PC O-18:0_22:4

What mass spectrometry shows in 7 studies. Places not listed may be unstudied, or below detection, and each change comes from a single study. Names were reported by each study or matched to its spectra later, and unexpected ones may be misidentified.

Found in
- 1771 cells (Canis lupus familiaris)  1 study
- 17CM98 cells (Canis lupus familiaris)  1 study
- Abram cells (Canis lupus familiaris)  1 study
- Bliley cells (Canis lupus familiaris)  1 study
- C2 cells (Canis lupus familiaris)  1 study
- CML6M cells (Canis lupus familiaris)  1 study
- CMT12 cells (Canis lupus familiaris)  1 study
- CMT27 cells (Canis lupus familiaris)  1 study
- CTAC cells (Canis lupus familiaris)  1 study
- Cindy-HSA cells (Canis lupus familiaris)  1 study
- D17 cells (Canis lupus familiaris)  1 study
- DH82 cells (Canis lupus familiaris)  1 study
- Den-HSA cells (Canis lupus familiaris)  1 study
- Gracie cells (Canis lupus familiaris)  1 study
- HMPOS cells (Canis lupus familiaris)  1 study
- Jones cells (Canis lupus familiaris)  1 study
- Kinsey cells (Canis lupus familiaris)  1 study
- McKinley cells (Canis lupus familiaris)  1 study
- Nike cells (Canis lupus familiaris)  1 study
- OS24 cells (Canis lupus familiaris)  1 study
- OSA8 cells (Canis lupus familiaris)  1 study
- PARKS cells (Canis lupus familiaris)  1 study
- SB cells (Canis lupus familiaris)  1 study
- STSA-1 cells (Canis lupus familiaris)  1 study
- Tyler1 cells (Canis lupus familiaris)  1 study
- Tyler2 cells (Canis lupus familiaris)  1 study
- Yamane cells (Canis lupus familiaris)  1 study
- dedifferentiated liposarcoma cells (Homo sapiens)  1 study
- blood plasma (Homo sapiens)  1 study
- MIA PaCa-2 cells (Homo sapiens)  1 study
- embryonic fibroblasts (Mus musculus)  1 study
- heart (Mus musculus)  1 study
- bone marrow-derived macrophages (Mus musculus)  1 study

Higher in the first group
- hearts of seven-month-old male mice on a chow diet, fed | VLCAD knockout vs wild type, both on chow diet and fed | 1.8× (n=9)